Title: Proteome of chemokine-recruited peritoneal neutrophils from C57BL/6 mice (1 to 252 of 2772)

Neutrophils were drawn into the peritoneal cavity of male C57BL/6 mice by exposure to the chemokines CXCL1 and CXCL2, which act through the neutrophil receptor CXCR2. After 6 hours the cells were collected, purified by fluorescence-activated cell sorting and analysed whole by label-free data-independent mass spectrometry. These cells served as a reference for neutrophils that had migrated into a tissue without intestinal inflammation.

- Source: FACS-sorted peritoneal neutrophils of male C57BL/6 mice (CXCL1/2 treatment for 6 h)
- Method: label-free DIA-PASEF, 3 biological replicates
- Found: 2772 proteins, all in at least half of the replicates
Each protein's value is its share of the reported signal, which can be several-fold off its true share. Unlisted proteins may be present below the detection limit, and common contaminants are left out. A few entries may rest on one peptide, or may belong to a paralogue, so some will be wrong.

Gene,Protein id,Protein name,Abundance (%)
S100a9,P31725,Protein S100-A9,5.6
Actg1,P63260,"Actin, cytoplasmic 2",3.1
H2ac4/H2ac6/H2ac7/…,C0HKE1,Histone H2A type 1-B,2.7
H3c1/H3c2,P68433,Histone H3.1,1.5
Chil3,O35744,Chitinase-like protein 3,1.2
H1-4,P43274,Histone H1.4,0.99
Ppia,P17742,Peptidyl-prolyl cis-trans isomerase A,0.92
Ltf,P08071,Lactotransferrin,0.9
Tkt,P40142,Transketolase,0.86
Lcn2,P11672,Neutrophil gelatinase-associated lipocalin,0.73
Anxa1,P10107,Annexin A1,0.68
Ngp,O08692,Neutrophilic granule protein,0.67
Elane,Q3UP87,Neutrophil elastase,0.66
Myh9,Q8VDD5,Myosin-9,0.65
H4c1,P62806,Histone H4,0.64
H2bc7/H2bc14/H2bc3/…,P10853,Histone H2B type 1-F/J/L,0.61
Tmsb4x,P20065,Thymosin beta-4,0.58
Cfl1,P18760,Cofilin-1,0.56
S100a11,P50543,Protein S100-A11,0.51
H1-5,P43276,Histone H1.5,0.49
Prdx5,P99029,"Peroxiredoxin-5, mitochondrial",0.45
Vim,P20152,Vimentin,0.44
Tpm3,P21107,Tropomyosin alpha-3 chain,0.42
Actn1,Q7TPR4,Alpha-actinin-1,0.42
Myl6,Q60605,Myosin light polypeptide 6,0.39
Tagln2,Q9WVA4,Transgelin-2,0.38
Eno1,P17182,Alpha-enolase,0.38
Ywhaz,P63101,14-3-3 protein zeta/delta,0.37
Gapdh,P16858,Glyceraldehyde-3-phosphate dehydrogenase,0.36
Rap1b,Q99JI6,Ras-related protein Rap-1b,0.35
Pkm,P52480,Pyruvate kinase PKM,0.34
Msn,P26041,Moesin,0.34
Hmgb2,P30681,High mobility group protein B2,0.33
Alox5ap,P30355,Arachidonate 5-lipoxygenase-activating protein,0.33
Itgb2,P11835,Integrin beta-2,0.33
H1-3,P43277,Histone H1.3,0.33
Camp,P51437,Cathelicidin antimicrobial peptide,0.32
Taldo1,Q93092,Transaldolase,0.31
Cox6c,Q9CPQ1,Cytochrome c oxidase subunit 6C,0.31
H1-1,P43275,Histone H1.1,0.3
Gpi,P06745,Glucose-6-phosphate isomerase,0.3
Gnai2,P08752,Guanine nucleotide-binding protein G(i) subunit alpha-2,0.3
Dstn,Q9R0P5,Destrin,0.3
Pgd,Q9DCD0,"6-phosphogluconate dehydrogenase, decarboxylating",0.3
Hspa8,P63017,Heat shock cognate 71 kDa protein,0.28
Pygl,Q9ET01,"Glycogen phosphorylase, liver form",0.28
Mpo,P11247,Myeloperoxidase,0.27
Pgk1,P09411,Phosphoglycerate kinase 1,0.27
Pgam1,Q9DBJ1,Phosphoglycerate mutase 1,0.26
Flna,Q8BTM8,Filamin-A,0.26
Itgam,P05555,Integrin alpha-M,0.26
Pfn1,P62962,Profilin-1,0.26
Aldoa,P05064,Fructose-bisphosphate aldolase A,0.25
Pdia3,P27773,Protein disulfide-isomerase A3,0.25
Slk,O54988,STE20-like serine/threonine-protein kinase,0.25
H2ac20/Hist2h2aa1,Q64523,Histone H2A type 2-C,0.25
Anxa2,P07356,Annexin A2,0.25
Tubb5,P99024,Tubulin beta-5 chain,0.24
Tln1,P26039,Talin-1,0.24
Eef1a1,P10126,Elongation factor 1-alpha 1,0.24
H2az1/H2az2,P0C0S6,Histone H2A.Z,0.23
Tuba4a,P68368,Tubulin alpha-4A chain,0.23
Lcp1,Q61233,Plastin-2,0.23
Actr3,Q99JY9,Actin-related protein 3,0.23
Actr2,P61161,Actin-related protein 2,0.23
Arpc1b,Q9WV32,Actin-related protein 2/3 complex subunit 1B,0.23
Fdx1,P46656,"Adrenodoxin, mitochondrial",0.22
Arhgdib,Q61599,Rho GDP-dissociation inhibitor 2,0.22
Calm1/Calm2/Calm3,P0DP26,Calmodulin-1,0.22
Rac2,Q05144,Ras-related C3 botulinum toxin substrate 2,0.21
Hsp90ab1,P11499,Heat shock protein HSP 90-beta,0.21
Aldh2,P47738,"Aldehyde dehydrogenase, mitochondrial",0.2
Coro1a,O89053,Coronin-1A,0.2
Gstm1,P10649,Glutathione S-transferase Mu 1,0.2
Hcls1,P49710,Hematopoietic lineage cell-specific protein,0.19
Cap1,P40124,Adenylyl cyclase-associated protein 1,0.19
Cd177,Q8R2S8,CD177 antigen,0.19
Lmnb1,P14733,Lamin-B1,0.19
Serpinb1a,Q9D154,Leukocyte elastase inhibitor A,0.18
Mmp9,P41245,Matrix metalloproteinase-9,0.17
Capzb,P47757,F-actin-capping protein subunit beta,0.17
Ldha,P06151,L-lactate dehydrogenase A chain,0.17
Calr,P14211,Calreticulin,0.17
H2ac21,Q64522,Histone H2A type 2-B,0.16
Prdx6,O08709,Peroxiredoxin-6,0.16
Gdi2,Q61598,Rab GDP dissociation inhibitor beta,0.16
Ywhab,Q9CQV8,14-3-3 protein beta/alpha,0.16
Cotl1,Q9CQI6,Coactosin-like protein,0.16
Psap,Q61207,Prosaposin,0.16
S100a6,P14069,Protein S100-A6,0.16
Tpi1,P17751,Triosephosphate isomerase,0.16
Anp32b,Q9EST5,Acidic leucine-rich nuclear phosphoprotein 32 family member B,0.16
Prdx1,P35700,Peroxiredoxin-1,0.16
Hnrnpa2b1,O88569,Heterogeneous nuclear ribonucleoproteins A2/B1,0.15
Aldh3b1,Q80VQ0,Aldehyde dehydrogenase family 3 member B1,0.15
Lsp1,P19973,Lymphocyte-specific protein 1,0.15
Gsn,P13020,Gelsolin,0.15
Rps3a,P97351,Small ribosomal subunit protein eS1,0.14
Rhoa,Q9QUI0,Transforming protein RhoA,0.14
Ostf1,Q62422,Osteoclast-stimulating factor 1,0.14
Anp32a,O35381,Acidic leucine-rich nuclear phosphoprotein 32 family member A,0.14
Efhd2,Q9D8Y0,EF-hand domain-containing protein D2,0.14
Atp5f1a,Q03265,"ATP synthase F(1) complex subunit alpha, mitochondrial",0.14
Nme1,P15532,Nucleoside diphosphate kinase A,0.14
Rac1,P63001,Ras-related C3 botulinum toxin substrate 1,0.14
Rpl3,P27659,Large ribosomal subunit protein uL3,0.13
Sub1,P11031,Activated RNA polymerase II transcriptional coactivator p15,0.13
Ncf1,Q09014,Neutrophil cytosol factor 1,0.13
Pglyrp1,O88593,Peptidoglycan recognition protein 1,0.13
Nap1l4,Q78ZA7,Nucleosome assembly protein 1-like 4,0.13
Gsr,P47791,"Glutathione reductase, mitochondrial",0.13
C3,P01027,Complement C3,0.13
Eef1g,Q9D8N0,Elongation factor 1-gamma,0.13
Ptbp1,P17225,Polypyrimidine tract-binding protein 1,0.13
Lta4h,P24527,Leukotriene A-4 hydrolase,0.12
Capza1,P47753,F-actin-capping protein subunit alpha-1,0.12
Ywhae,P62259,14-3-3 protein epsilon,0.12
Actg2,P63268,"Actin, gamma-enteric smooth muscle",0.12
Arpc5,Q9CPW4,Actin-related protein 2/3 complex subunit 5,0.12
Gpx1,P11352,Glutathione peroxidase 1,0.12
Myh11,O08638,Myosin-11,0.12
S100a4,P07091,Protein S100-A4,0.12
Ahsg,P29699,Alpha-2-HS-glycoprotein,0.12
Ppp2r1a,Q76MZ3,Serine/threonine-protein phosphatase 2A 65 kDa regulatory subunit A alpha isoform,0.12
Eef2,P58252,Elongation factor 2,0.12
Nedd8,P29595,Ubiquitin-like protein NEDD8,0.12
Nrp2,O35375,Neuropilin-2,0.12
Anxa3,O35639,Annexin A3,0.12
Srsf3,P84104,Serine/arginine-rich splicing factor 3,0.11
Mdh1,P14152,"Malate dehydrogenase, cytoplasmic",0.11
G6pdx,Q00612,Glucose-6-phosphate 1-dehydrogenase X,0.11
Ahnak,E9Q616,AHNAK nucleoprotein,0.11
Rps8,P62242,Small ribosomal subunit protein eS8,0.11
Pnp,P23492,Purine nucleoside phosphorylase,0.11
Lyz2,P08905,Lysozyme C-2,0.11
Rasgrf1/Rasgrf2,P27671,Ras-specific guanine nucleotide-releasing factor 1,0.11
Macroh2a1,Q9QZQ8,Core histone macro-H2A.1,0.1
Prtn3,Q61096,Myeloblastin,0.1
Ywhaq,P68254,14-3-3 protein theta,0.1
Hspa5,P20029,Endoplasmic reticulum chaperone BiP,0.1
Cnn2,Q08093,Calponin-2,0.1
Hsp90b1,P08113,Endoplasmin,0.1
Arhgdia,Q99PT1,Rho GDP-dissociation inhibitor 1,0.1
Hsp90aa1,P07901,Heat shock protein HSP 90-alpha,0.1
Ddx39b,Q9Z1N5,Spliceosome RNA helicase Ddx39b,0.099
Entr1,A2AIW0,Endosome-associated-trafficking regulator 1,0.098
Sun2,Q8BJS4,SUN domain-containing protein 2,0.097
Srsf1,Q6PDM2,Serine/arginine-rich splicing factor 1,0.097
Hnrnpk,P61979,Heterogeneous nuclear ribonucleoprotein K,0.097
Hnrnpu,Q8VEK3,Heterogeneous nuclear ribonucleoprotein U,0.096
Anxa11,P97384,Annexin A11,0.095
Arpc2,Q9CVB6,Actin-related protein 2/3 complex subunit 2,0.095
Hexb,P20060,Beta-hexosaminidase subunit beta,0.094
Ncf2,O70145,Neutrophil cytosol factor 2,0.094
Naa11/Naa10,Q3UX61,N-alpha-acetyltransferase 11,0.093
Cct8,P42932,T-complex protein 1 subunit theta,0.092
Txn,P10639,Thioredoxin,0.091
Sh3bgrl3,Q91VW3,SH3 domain-binding glutamic acid-rich-like protein 3,0.091
Il36g,Q3U0P4,Interleukin 36G,0.09
P4hb,P09103,Protein disulfide-isomerase,0.089
Ptpn6,P29351,Tyrosine-protein phosphatase non-receptor type 6,0.089
Hmgb1,P63158,High mobility group protein B1,0.089
Tmem63a,Q91YT8,Mechanosensitive cation channel TMEM63A,0.087
Mmp8,O70138,Neutrophil collagenase,0.087
Dars1,Q922B2,"Aspartate--tRNA ligase, cytoplasmic",0.087
Rps15a,P62245,Small ribosomal subunit protein uS8,0.087
Anxa5,P48036,Annexin A5,0.087
Cybb,Q61093,NADPH oxidase 2,0.087
Gmfg,Q9ERL7,Glia maturation factor gamma,0.086
Clic1,Q9Z1Q5,Chloride intracellular channel protein 1,0.086
Hnrnpa3,Q8BG05,Heterogeneous nuclear ribonucleoprotein A3,0.086
Setd1b,Q8CFT2,Histone-lysine N-methyltransferase SETD1B,0.086
Il16,O54824,Pro-interleukin-16,0.085
Lgals3,P16110,Galectin-3,0.084
Actn4,P57780,Alpha-actinin-4,0.084
Hk3,Q3TRM8,Hexokinase-3,0.083
Gnb2,P62880,Guanine nucleotide-binding protein G(I)/G(S)/G(T) subunit beta-2,0.082
Eif4a1,P60843,Eukaryotic initiation factor 4A-I,0.082
Ifitm3,Q9CQW9,Interferon-induced transmembrane protein 3,0.082
Mtpn,P62774,Myotrophin,0.081
Septin7,O55131,Septin-7,0.081
Trap1,Q9CQN1,"Heat shock protein 75 kDa, mitochondrial",0.08
Twf2,Q9Z0P5,Twinfilin-2,0.08
Cs,Q9CZU6,"Citrate synthase, mitochondrial",0.079
Rhog,P84096,Rho-related GTP-binding protein RhoG,0.079
Hnrnpd,Q60668,Heterogeneous nuclear ribonucleoprotein D0,0.079
Mtmr3,Q8K296,"Phosphatidylinositol-3,5-bisphosphate 3-phosphatase MTMR3",0.079
Rpl7a,P12970,Large ribosomal subunit protein eL8,0.079
Rps20,P60867,Small ribosomal subunit protein uS10,0.078
Plbd1,Q8VCI0,Phospholipase B-like 1,0.078
Msra,Q9D6Y7,Mitochondrial peptide methionine sulfoxide reductase,0.078
Coro7,Q9D2V7,Coronin-7,0.078
Esd,Q9R0P3,S-formylglutathione hydrolase,0.078
Sod1,P08228,Superoxide dismutase [Cu-Zn],0.077
Cdc42,P60766,Cell division control protein 42 homolog,0.077
Rpl28,P41105,Large ribosomal subunit protein eL28,0.077
Hnrnpab,Q99020,Heterogeneous nuclear ribonucleoprotein A/B,0.076
Hnrnpm,Q9D0E1,Heterogeneous nuclear ribonucleoprotein M,0.076
Tmod3,Q9JHJ0,Tropomodulin-3,0.076
Mdh2,P08249,"Malate dehydrogenase, mitochondrial",0.076
Iqgap1,Q9JKF1,Ras GTPase-activating-like protein IQGAP1,0.076
Hspa9,P38647,"Stress-70 protein, mitochondrial",0.076
Lbr,Q3U9G9,Delta(14)-sterol reductase LBR,0.075
Kctd12,Q6WVG3,BTB/POZ domain-containing protein KCTD12,0.075
Ppp1r18,Q8BQ30,Phostensin,0.075
Apobr,Q8VBT6,Apolipoprotein B receptor,0.074
Ctsg,P28293,Cathepsin G,0.074
Fkbp2,P45878,Peptidyl-prolyl cis-trans isomerase FKBP2,0.074
Grb2,Q60631,Growth factor receptor-bound protein 2,0.074
Ran,P62827,GTP-binding nuclear protein Ran,0.074
Psme1,P97371,Proteasome activator complex subunit 1,0.074
Rpl7,P14148,Large ribosomal subunit protein uL30,0.074
Ggh,Q9Z0L8,Gamma-glutamyl hydrolase,0.073
Hp1bp3,Q3TEA8,Heterochromatin protein 1-binding protein 3,0.073
Fam107b,Q3TGF2,Protein FAM107B,0.072
Adpgk,Q8VDL4,ADP-dependent glucokinase,0.072
Flnb,Q80X90,Filamin-B,0.072
Smyd1,P97443,Histone-lysine N-methyltransferase Smyd1,0.072
Rplp2,P99027,Large ribosomal subunit protein P2,0.071
Rab6a,P35279,Ras-related protein Rab-6A,0.071
Arpc4,P59999,Actin-related protein 2/3 complex subunit 4,0.07
Cd44,P15379,CD44 antigen,0.07
Dynll1,P63168,"Dynein light chain 1, cytoplasmic",0.069
Wdr1,O88342,WD repeat-containing protein 1,0.069
Acsl1,P41216,Long-chain-fatty-acid--CoA ligase 1,0.069
Rnpep,Q8VCT3,Aminopeptidase B,0.069
A2m,Q6GQT1,Alpha-2-macroglobulin-P,0.069
Padi4,Q9Z183,Protein-arginine deiminase type-4,0.068
Stip1,Q60864,Stress-induced-phosphoprotein 1,0.068
Atp5f1b,P56480,"ATP synthase F(1) complex catalytic subunit beta, mitochondrial",0.068
Vps35,Q9EQH3,Vacuolar protein sorting-associated protein 35,0.068
Samhd1,Q60710,Deoxynucleoside triphosphate triphosphohydrolase SAMHD1,0.068
Cct3,P80318,T-complex protein 1 subunit gamma,0.068
Ethe1,Q9DCM0,"Persulfide dioxygenase ETHE1, mitochondrial",0.067
Ddx5,Q61656,Probable ATP-dependent RNA helicase DDX5,0.067
Dhrs7,Q9CXR1,Dehydrogenase/reductase SDR family member 7,0.067
Tpm4,Q6IRU2,Tropomyosin alpha-4 chain,0.067
Nono,Q99K48,Non-POU domain-containing octamer-binding protein,0.067
Ndufb4,Q9CQC7,NADH dehydrogenase [ubiquinone] 1 beta subcomplex subunit 4,0.067
Srsf6,Q3TWW8,Serine/arginine-rich splicing factor 6,0.067
Rps27a,P62983,Ubiquitin-ribosomal protein eS31 fusion protein,0.066
Ywhag,P61982,14-3-3 protein gamma,0.066
Ppib,P24369,Peptidyl-prolyl cis-trans isomerase B,0.066
Vcp,Q01853,Transitional endoplasmic reticulum ATPase,0.065
Rpl18,P35980,Large ribosomal subunit protein eL18,0.065
Cox5a,P12787,"Cytochrome c oxidase subunit 5A, mitochondrial",0.065
Rab14,Q91V41,Ras-related protein Rab-14,0.064
Rpl12,P35979,Large ribosomal subunit protein uL11,0.064
Lrrfip1,Q3UZ39,Leucine-rich repeat flightless-interacting protein 1,0.064
Tpd52,Q62393,Tumor protein D52,0.064
Alyref,O08583,THO complex subunit 4,0.064
Atp5pb,Q9CQQ7,"ATP synthase peripheral stalk subunit b, mitochondrial",0.063

The list is led by S100-A9, a subunit of calprotectin, with many antimicrobial granule proteins close behind: lactotransferrin, lipocalin-2, neutrophilic granule protein and cathelicidin from the specific granules, and neutrophil elastase and myeloperoxidase from the azurophil granules. Chitinase-like protein 3, a protein abundant in mouse neutrophils, also ranks high.